Drosophila melanogaster B7Z0X1 (Serine hydroxymethyltransferase)

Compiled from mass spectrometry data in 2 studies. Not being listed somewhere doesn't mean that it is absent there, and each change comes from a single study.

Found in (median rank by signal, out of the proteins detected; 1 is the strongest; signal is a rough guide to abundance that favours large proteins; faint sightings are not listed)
- S2 cells (Drosophila melanogaster with Cricket paralysis virus) [rank 150 of 1400 (1 study)]
- S2 cells [rank 160 of 1400 (1 study)]
- testis [rank 460 of 5700 (1 study)]